Title: CG6463 – NADH dehydrogenase (Ubiquinone) 13 kDa B subunit, Drosophila melanogaster

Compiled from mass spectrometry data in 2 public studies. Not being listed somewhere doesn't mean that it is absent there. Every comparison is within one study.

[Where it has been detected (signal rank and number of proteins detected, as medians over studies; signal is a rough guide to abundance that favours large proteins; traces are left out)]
- whole body  #460 of 3100 (1 study)
- female reproductive tract  #530 of 1700 (1 study)
- male accessory gland  #900 of 1500 (1 study)